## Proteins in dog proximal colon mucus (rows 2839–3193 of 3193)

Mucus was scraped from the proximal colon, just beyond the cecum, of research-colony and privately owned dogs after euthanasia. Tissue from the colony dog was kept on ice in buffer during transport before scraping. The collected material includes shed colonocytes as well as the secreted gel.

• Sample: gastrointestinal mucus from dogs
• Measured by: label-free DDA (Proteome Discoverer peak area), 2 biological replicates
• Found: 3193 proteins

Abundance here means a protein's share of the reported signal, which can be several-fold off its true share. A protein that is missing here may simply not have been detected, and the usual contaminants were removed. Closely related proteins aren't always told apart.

rank	gene	protein	share (ppm)
2839	DDX19A	DEAD-box helicase 19A	3.4
2840	SERPIND1	Serpin family D member 1	3.4
2841	STRN3	Striatin 3	3.4
2842	TAP1	Uncharacterized protein	3.4
2843	AMBP	Alpha-1-microglobulin/bikunin precursor	3.4
2844	CNKSR1	Connector enhancer of kinase suppressor of Ras 1	3.4
2845	GAN	Gigaxonin	3.4
2846	SLC1A5	Amino acid transporter	3.4
2847	NUP133	Nucleoporin 133	3.4
2848	SEMA4B	Semaphorin 4B	3.4
2849	ARHGAP5	Rho GTPase activating protein 5	3.4
2850	SH3KBP1	SH3 domain containing kinase binding protein 1	3.3
2851	EXOC7	Exocyst complex component 7	3.3
2852	ARMC8	Armadillo repeat containing 8	3.3
2853	RHPN2	Rhophilin-2	3.3
2854	VAMP7	Vesicle associated membrane protein 7	3.3
2855	MFN2	Mitofusin 2	3.3
2856	CCDC43	Coiled-coil domain containing 43	3.3
2857	TRIP11	Thyroid hormone receptor interactor 11	3.2
2858	CKAP5	Cytoskeleton associated protein 5	3.2
2859	TTC39A	Tetratricopeptide repeat domain 39A	3.2
2860	MRPS26	Mitochondrial ribosomal protein S26	3.2
2861	ALG12	Mannosyltransferase	3.2
2862	CLCC1	Chloride channel CLIC like 1	3.2
2863	CARD6	Caspase recruitment domain family member 6	3.2
2864	IPO11	Importin 11	3.2
2865	ASNS	Asparagine synthetase [glutamine-hydrolyzing]	3.2
2866	LCLAT1	Lysocardiolipin acyltransferase 1	3.2
2867	TMTC3	Transmembrane O-mannosyltransferase targeting cadherins 3	3.2
2868	HPCA	Hippocalcin	3.2
2869	MC5R	mRNA cap guanine-N7 methyltransferase	3.2
2870	VPS18	VPS18 core subunit of CORVET and HOPS complexes	3.2
2871	ABLIM1	Actin binding LIM protein 1	3.2
2872	ERBB2	Receptor protein-tyrosine kinase	3.2
2873	RABGEF1	RAB guanine nucleotide exchange factor 1	3.2
2874	PDE6D	Retinal rod rhodopsin-sensitive cGMP 3',5'-cyclic phosphodiesterase subunit delta	3.2
2875	PAPOLA	Poly(A) polymerase	3.2
2876	SPG7	SPG7 matrix AAA peptidase subunit, paraplegin	3.2
2877	NDUFAF1	NADH:ubiquinone oxidoreductase complex assembly factor 1	3.2
2878	SF3A2	Splicing factor 3a subunit 2	3.2
2879	DNAJC10	DnaJ heat shock protein family (Hsp40) member C10	3.2
2880	AKAP9	A-kinase anchoring protein 9	3.2
2881	SMARCB1	SWI/SNF-related matrix-associated actin-dependent regulator of chromatin subfamily B member 1	3.1
2882	MAP7	Microtubule associated protein 7	3.1
2883	FMR1	Fragile X mental retardation 1	3.1
2884	SCYL2	SCY1 like pseudokinase 2	3.1
2885	STRN	Striatin	3.1
2886	TMF1	TATA element modulatory factor 1	3.1
2887	RAB11FIP1	RAB11 family interacting protein 1	3.1
2888	FBXO3	F-box protein 3	3.1
2889	SIN3A	SIN3 transcription regulator family member A	3.1
2890	TDRD7	Tudor domain-containing protein 7	3
2891	ZC3HAV1	Zinc finger CCCH-type containing, antiviral 1	3
2892	PPFIA1	PTPRF interacting protein alpha 1	3
2893	CWF19L1	CWF19 like 1, cell cycle control	3
2894	PKN2	Protein kinase N2	3
2895	DNAJC13	DnaJ heat shock protein family (Hsp40) member C13	3
2896	NRDC	Nardilysin convertase	3
2897	TLN2	Talin 2	3
2898	PRPF3	Pre-mRNA processing factor 3	3
2899	CTDSP1	CTD small phosphatase 1	3
2900	ANKRD13A	Ankyrin repeat domain 13A	3
2901	MCM3	DNA helicase	3
2902	LOC489707	Sulfotransferase	2.9
2903	ATXN10	Ataxin 10	2.9
2904	BABAM1	BRISC and BRCA1 A complex member 1	2.9
2905	DHRSX	Dehydrogenase/reductase X-linked	2.9
2906	FNDC3A	Fibronectin type III domain containing 3A	2.9
2907	NUP85	Nuclear pore complex protein Nup85	2.9
2908	MST1R	Macrophage stimulating 1 receptor	2.9
2909	DNAH9	Dynein axonemal heavy chain 9	2.9
2910	FAF1	Fas associated factor 1	2.9
2911	PXN	Paxillin	2.9
2912	HID1	HID1 domain containing	2.9
2913	OASL	2'-5' oligoadenylate synthetase-like 1	2.8
2914	ANKRD44	Ankyrin repeat domain 44	2.8
2915	OSGEP	Probable tRNA N6-adenosine threonylcarbamoyltransferase	2.8
2916	GPC4	Glypican 4	2.8
2917	ITGB6	Integrin beta	2.8
2918	PGM5	Phosphoglucomutase 5	2.8
2919	MRPS16	Uncharacterized protein	2.8
2920	MIA2	SH3 domain-containing protein	2.8
2921	SIRT5	NAD-dependent protein deacylase sirtuin-5, mitochondrial	2.8
2922	TTC39C	Tetratricopeptide repeat domain 39C	2.8
2923	LEO1	LEO1 homolog, Paf1/RNA polymerase II complex component	2.7
2924	ATP6AP1	ATPase H+ transporting accessory protein 1	2.7
2925	VPS51	VPS51 subunit of GARP complex	2.7
2926	OSBPL11	Oxysterol-binding protein	2.7
2927	OSBPL10	Oxysterol-binding protein	2.7
2928	NUP37	Nucleoporin 37	2.7
2929	CUL1	Cullin 1	2.7
2930	DICER1	Dicer 1, ribonuclease III	2.7
2931	FYCO1	FYVE and coiled-coil domain containing 1	2.7
2932	STAT6	Signal transducer and activator of transcription	2.7
2933	COMMD1	COMM domain-containing protein 1	2.7
2934	GLYR1	Glyoxylate reductase 1 homolog	2.7
2935	PRKAA2	Non-specific serine/threonine protein kinase	2.6
2936	RMND1	Required for meiotic nuclear division 1 homolog	2.6
2937	EMC10	ER membrane protein complex subunit 10	2.6
2938	MRPL3	Mitochondrial ribosomal protein L3	2.6
2939	AKAP13	A-kinase anchoring protein 13	2.6
2940	CRBN	Cereblon	2.6
2941	PDS5A	Uncharacterized protein	2.6
2942	GLB1	Beta-galactosidase	2.6
2943	STAMBP	STAM binding protein	2.6
2944	UFSP2	UFM1 specific peptidase 2	2.6
2945	HEATR5A	HEAT repeat containing 5A	2.6
2946	EDC4	Enhancer of mRNA decapping 4	2.6
2947	SMCHD1	Structural maintenance of chromosomes flexible hinge domain containing 1	2.6
2948	ABHD3	Abhydrolase domain containing 3	2.5
2949	TMEM214	Transmembrane protein 214	2.5
2950	NBEAL1	Neurobeachin like 1	2.5
2951	USP16	Ubiquitin carboxyl-terminal hydrolase 16	2.5
2952	ASPSCR1	ASPSCR1 tether for SLC2A4, UBX domain containing	2.5
2953	A0A5F4DGU4	Uncharacterized protein	2.5
2954	NTAN1	N-terminal asparagine amidase	2.5
2955	NAGLU	N-acetyl-alpha-glucosaminidase	2.5
2956	EXOC6B	Exocyst complex component	2.5
2957	HDHD5	Haloacid dehalogenase like hydrolase domain containing 5	2.5
2958	RRAGC	Ras related GTP binding C	2.5
2959	MRPL14	Mitochondrial ribosomal protein L14	2.5
2960	FBXO6	F-box protein 6	2.4
2961	CEP192	Centrosomal protein 192	2.4
2962	TBC1D17	TBC1 domain family member 17	2.4
2963	GLG1	Golgi glycoprotein 1	2.4
2964	SAAL1	Serum amyloid A like 1	2.4
2965	UBLCP1	Ubiquitin like domain containing CTD phosphatase 1	2.4
2966	SART1	Spliceosome associated factor 1, recruiter of U4/U6.U5 tri-snRNP	2.4
2967	USP25	Ubiquitin specific peptidase 25	2.4
2968	E2RCV8	Uncharacterized protein	2.4
2969	VPS13A	Vacuolar protein sorting 13 homolog A	2.3
2970	SMARCA5	SWI/SNF related, matrix associated, actin dependent regulator of chromatin, subfamily a, member 5	2.3
2971	MTUS1	Microtubule associated scaffold protein 1	2.3
2972	SMAP2	Small ArfGAP2	2.3
2973	SLC9A1	Sodium/hydrogen exchanger	2.3
2974	ARHGEF12	Rho guanine nucleotide exchange factor 12	2.3
2975	PPP1R11	Protein phosphatase 1 regulatory inhibitor subunit 11	2.3
2976	GRTP1	Growth hormone regulated TBC protein 1	2.3
2977	SCRIB	Scribble planar cell polarity protein	2.3
2978	ELMOD2	ELMO domain containing 2	2.3
2979	A0A5F4CNH7	Uncharacterized protein	2.3
2980	ARL2	Uncharacterized protein	2.3
2981	NUDCD2	NudC domain containing 2	2.3
2982	POLR2A	DNA-directed RNA polymerase subunit	2.3
2983	EHBP1L1	EH domain binding protein 1 like 1	2.3
2984	GOLGA4	Golgin A4	2.3
2985	MRPL24	Mitochondrial ribosomal protein L24	2.3
2986	MUC4	Mucin 4, cell surface associated	2.3
2987	DARS2	Aspartyl-tRNA synthetase 2, mitochondrial	2.3
2988	NCEH1	Neutral cholesterol ester hydrolase 1	2.2
2989	FAT1	FAT atypical cadherin 1	2.2
2990	UACA	Uveal autoantigen with coiled-coil domains and ankyrin repeats	2.2
2991	SLMAP	Sarcolemma associated protein	2.2
2992	PARP1		2.2
2993	CDC73	Cell division cycle 73	2.2
2994	HDHD2	Haloacid dehalogenase like hydrolase domain containing 2	2.2
2995	SAFB2	Scaffold attachment factor B2	2.2
2996	SSRP1	FACT complex subunit SSRP1	2.2
2997	CHERP	Calcium homeostasis endoplasmic reticulum protein	2.2
2998	ASH2L	ASH2 like, histone lysine methyltransferase complex subunit	2.2
2999	SNRNP40	Small nuclear ribonucleoprotein U5 subunit 40	2.2
3000	FHOD1	Formin homology 2 domain containing 1	2.1
3001	LNPEP	Leucyl and cystinyl aminopeptidase	2.1
3002	LAMTOR5	Uncharacterized protein	2.1
3003	TTL	Tubulin tyrosine ligase	2.1
3004	THUMPD1	THUMP domain containing 1	2.1
3005	CDCP1	CUB domain containing protein 1	2.1
3006	FRG1	FSHD region gene 1	2.1
3007	KCNH7	Potassium voltage-gated channel subfamily H member 7	2.1
3008	RABGGTA	Rab geranylgeranyltransferase subunit alpha	2.1
3009	A0A5F4D946	Ig-like domain-containing protein	2.1
3010	PSMG3	Proteasome assembly chaperone 3	2
3011	COG1	Component of oligomeric golgi complex 1	2
3012	LSP1	Lymphocyte specific protein 1	2
3013	MYH16	Masticatory myosin heavy chain 2M	2
3014	DDX42	DEAD-box helicase 42	2
3015	TBX19	T-box transcription factor TBX19	2
3016	GOLGA5	Golgin A5	2
3017	DDAH2	Dimethylarginine dimethylaminohydrolase 2	2
3018	INPP5K	Inositol polyphosphate-5-phosphatase K	2
3019	ADPGK	ADP dependent glucokinase	2
3020	SEC16A	Protein transport protein sec16	2
3021	FCGRT	Fc fragment of IgG receptor and transporter	2
3022	BCAP31	B cell receptor associated protein 31	2
3023	CLPTM1L	CLPTM1 like	2
3024	SRRM2	Serine/arginine repetitive matrix 2	2
3025	SMARCE1	SWI/SNF related, matrix associated, actin dependent regulator of chromatin, subfamily e, member 1	1.9
3026	KIAA2013		1.9
3027	WDR90	Mitochondrial Rho GTPase	1.9
3028	UBE4A	Ubiquitination factor E4A	1.9
3029	CLTB	Clathrin light chain	1.9
3030	MMAA	Metabolism of cobalamin associated A	1.9
3031	ENOPH1	Enolase-phosphatase E1	1.9
3032	ARFGAP1	ADP ribosylation factor GTPase activating protein 1	1.9
3033	MON2	MON2 homolog, regulator of endosome-to-Golgi trafficking	1.9
3034	BIN3	Bridging integrator 3	1.9
3035	VPS50	VPS50 subunit of EARP/GARPII complex	1.9
3036	DNMBP	Dynamin-binding protein	1.9
3037	BCAS2	BCAS2 pre-mRNA processing factor	1.9
3038	MRPL49	Mitochondrial ribosomal protein L49	1.8
3039	RBM10	RNA binding motif protein 10	1.8
3040	PPP4R3A	Protein phosphatase 4 regulatory subunit 3A	1.8
3041	DST	Dystonin	1.8
3042	NUDCD1	NudC domain containing 1	1.8
3043	TRAPPC9	Trafficking protein particle complex 9	1.8
3044	COL1A1	Collagen alpha-1(I) chain	1.8
3045	ACACA	Acetyl-CoA carboxylase alpha	1.8
3046	USP3	Ubiquitin carboxyl-terminal hydrolase	1.8
3047	NCK1	Cytoplasmic protein	1.8
3048	EPS15L1	Epidermal growth factor receptor pathway substrate 15 like 1	1.8
3049	RGR	Retinal G protein coupled receptor	1.8
3050	PNPLA6	Patatin like phospholipase domain containing 6	1.8
3051	MMS19	MMS19 homolog, cytosolic iron-sulfur assembly component	1.7
3052	CHKB	Choline kinase beta	1.7
3053	YTHDF3	YTH N6-methyladenosine RNA binding protein 3	1.7
3054	SMC2	Structural maintenance of chromosomes protein	1.7
3055	SOS1	SOS Ras/Rac guanine nucleotide exchange factor 1	1.7
3056	AARS2	Alanyl-tRNA synthetase 2, mitochondrial	1.7
3057	INSR	Tyrosine-protein kinase receptor	1.7
3058	A0A5F4C960	Uncharacterized protein	1.7
3059	NEDD4L	E3 ubiquitin-protein ligase	1.7
3060	A0A5F4C262	Ig-like domain-containing protein	1.7
3061	METAP2	Methionine aminopeptidase 2	1.7
3062	DHX36	DEAH-box helicase 36	1.7
3063	THOC3	THO complex 3	1.6
3064	PDPK1	3-phosphoinositide dependent protein kinase 1	1.6
3065	ABRACL	ABRA C-terminal like	1.6
3066	LTN1	Listerin E3 ubiquitin protein ligase 1	1.6
3067	KIAA0513		1.6
3068	HCFC1	Host cell factor C1	1.6
3069	COL6A5	Collagen type VI alpha 5 chain	1.6
3070	A0A5F4CIT6	Uncharacterized protein	1.6
3071	GFER	Sulfhydryl oxidase	1.6
3072	MRPL18	Mitochondrial ribosomal protein L18	1.6
3073	FRYL	FRY like transcription coactivator	1.6
3074	HNRNPLL	Heterogeneous nuclear ribonucleoprotein L like	1.6
3075	LEMD2	LEM domain containing 2	1.5
3076	SIRT2	NAD-dependent protein deacetylase	1.5
3077	SPTA1	Spectrin alpha, erythrocytic 1	1.5
3078	MINDY3	MINDY lysine 48 deubiquitinase 3	1.5
3079	PRKG2	cGMP-dependent protein kinase	1.5
3080	CCDC88B	Non-specific serine/threonine protein kinase	1.5
3081	IGF1R	Tyrosine-protein kinase receptor	1.5
3082	SMPD2	Sphingomyelin phosphodiesterase 2	1.5
3083	GTF2I	General transcription factor IIi	1.5
3084	MGAT2	Mannosyl (alpha-1,6-)-glycoprotein beta-1,2-N-acetylglucosaminyltransferase	1.5
3085	CPSF2	Cleavage and polyadenylation specificity factor subunit 2	1.5
3086	VIPAS39	VPS33B interacting protein, apical-basolateral polarity regulator, spe-39 homolog	1.4
3087	PLA2G4A	Phospholipase A2	1.4
3088	SOD3	Superoxide dismutase	1.4
3089	GABARAPL2	GABA type A receptor associated protein like 2	1.4
3090	ATG2A	Autophagy related 2A	1.4
3091	TRADD	TNFRSF1A associated via death domain	1.4
3092	TMEM165	Transmembrane protein 165	1.4
3093	MRPL33	Uncharacterized protein	1.4
3094	BFAR	Bifunctional apoptosis regulator	1.4
3095	FAM20B	FAM20B glycosaminoglycan xylosylkinase	1.4
3096	WDR48	WD repeat domain 48	1.4
3097	B4GALT5	Beta-1,4-galactosyltransferase 5	1.4
3098	MTARC2	Mitochondrial amidoxime reducing component 2	1.4
3099	NLRX1	NLR family member X1	1.4
3100	USP4	Ubiquitin carboxyl-terminal hydrolase	1.3
3101	LARP7	La ribonucleoprotein domain family member 7	1.3
3102	DHCR7	7-dehydrocholesterol reductase	1.3
3103	TOR1A	Torsin	1.3
3104	MRRF	Mitochondrial ribosome recycling factor	1.3
3105	UPF2	UPF2 regulator of nonsense mediated mRNA decay	1.3
3106	DLGAP4	DLG associated protein 4	1.3
3107	CHMP2B	Charged multivesicular body protein 2B	1.3
3108	FDFT1	Farnesyl-diphosphate farnesyltransferase 1	1.3
3109	NDUFAF3	NADH:ubiquinone oxidoreductase complex assembly factor 3	1.2
3110	UGGT2	UDP-glucose glycoprotein glucosyltransferase 2	1.2
3111	SCRN2	Secernin 2	1.2
3112	SORBS2	Sorbin and SH3 domain containing 2	1.2
3113	KALRN	Kalirin RhoGEF kinase	1.2
3114	GP2	Pancreatic secretory granule membrane major glycoprotein GP2	1.2
3115	TLCD4-RWDD3	TLCD4-RWDD3 readthrough	1.2
3116	ITFG1	Integrin alpha FG-GAP repeat containing 1	1.2
3117	NCK2	Cytoplasmic protein	1.2
3118	MOSPD2	Motile sperm domain containing 2	1.2
3119	UBAP2L	Ubiquitin associated protein 2 like	1.2
3120	THOC6	THO complex 6	1.1
3121	MYADM	Uncharacterized protein	1.1
3122	OTUD7A	OTU deubiquitinase 7A	1.1
3123	MFN1	Mitofusin 1	1.1
3124	CPSF7	Cleavage and polyadenylation specific factor 7	1.1
3125	IPO4	Importin 4	1.1
3126	COPS7B	COP9 signalosome subunit 7B	1.1
3127	XPO4	Exportin 4	1.1
3128	RNF20	E3 ubiquitin protein ligase	1.1
3129	NEB	Nebulin	1
3130	DDI2	Ubiquitin-like domain-containing protein	1
3131	A3GALT2	Alpha 1,3-galactosyltransferase 2	1
3132	FASTKD2	FAST kinase domains 2	1
3133	F6Y5M8	tRNA_edit domain-containing protein	1
3134	FOXO3	Forkhead box O3	1
3135	COQ8A	Coenzyme Q8A	1
3136	EEF1AKNMT	Methyltransf_11 domain-containing protein	1
3137	CTNNBL1	Catenin beta like 1	1
3138	MYCBP2	MYC binding protein 2	1
3139	EPHA2	EPH receptor A2	0.99
3140	PPP2R5A	Serine/threonine-protein phosphatase 2A 56 kDa regulatory subunit	0.99
3141	ZW10	Zw10 kinetochore protein	0.99
3142	UBE2R2	Ubiquitin conjugating enzyme E2 R2	0.99
3143	EYA3	Eyes absent homolog	0.96
3144	ITPRID2	ITPR interacting domain containing 2	0.96
3145	ITPKA	Kinase	0.94
3146	FXR2	FMR1 autosomal homolog 2	0.93
3147	MTHFS	5-formyltetrahydrofolate cyclo-ligase	0.93
3148	HTT	Huntingtin	0.91
3149	AMPD2	Adenosine monophosphate deaminase 2	0.9
3150	GIPC1	GIPC PDZ domain containing family member 1	0.9
3151	DDX41	DEAD-box helicase 41	0.89
3152	TOR1B	Torsin	0.88
3153	PSPH	Phosphoserine phosphatase	0.87
3154	EIF2B3	Eukaryotic translation initiation factor 2B subunit gamma	0.87
3155	ZNFX1	Zinc finger NFX1-type containing 1	0.84
3156	OXA1L	OXA1L mitochondrial inner membrane protein	0.83
3157	XRCC6	X-ray repair cross complementing 6	0.82
3158	CSNK1G3	Casein kinase 1 gamma 3	0.8
3159	TRAPPC8	Trafficking protein particle complex 8	0.79
3160	D2HGDH	D-2-hydroxyglutarate dehydrogenase	0.78
3161	FUBP3	Far upstream element binding protein 3	0.78
3162	ITGB2	Integrin beta	0.78
3163	COG8	Uncharacterized protein	0.77
3164	YTHDC2	YTH domain containing 2	0.77
3165	PPIG	Peptidylprolyl isomerase G	0.76
3166	GTF2F1	Transcription initiation factor IIF subunit alpha	0.75
3167	SYNJ2	Synaptojanin 2	0.75
3168	ITCH	E3 ubiquitin-protein ligase	0.75
3169	MAP2K6	Mitogen-activated protein kinase kinase 6	0.75
3170	COL14A1	Collagen type XIV alpha 1 chain	0.72
3171	TSSK4	Testis specific serine kinase 4	0.71
3172	GRK2	G protein-coupled receptor kinase	0.71
3173	MEMO1	Mediator of cell motility 1	0.67
3174	ITM2B	Integral membrane protein 2B	0.64
3175	THOC2	THO complex 2	0.63
3176	LRP1	LDL receptor related protein 1	0.63
3177	ARMCX3	Armadillo repeat containing X-linked 3	0.61
3178	ENPP4	Ectonucleotide pyrophosphatase/phosphodiesterase 4	0.58
3179	GDE1	Glycerophosphodiester phosphodiesterase 1	0.57
3180	CPSF3	Cleavage and polyadenylation specific factor 3	0.57
3181	NUP188	Nucleoporin 188	0.57
3182	IFI35	Interferon induced protein 35	0.56
3183	XAB2	XPA binding protein 2	0.55
3184	CD44	CD44 antigen	0.54
3185	HNF1A	HNF1 homeobox A	0.51
3186	DLA-79	Ig-like domain-containing protein	0.47
3187	HTRA2	PDZ domain-containing protein	0.43
3188	NOD1	Nucleotide binding oligomerization domain containing 1	0.43
3189	FNTB	Protein farnesyltransferase subunit beta	0.39
3190	CEP290	Centrosomal protein 290	0.35
3191	CIT	Citron Rho-interacting kinase	0.34
3192	PPIP5K1	Inositol hexakisphosphate and diphosphoinositol-pentakisphosphate kinase	0.3
3193	RTTN	Rotatin	0.23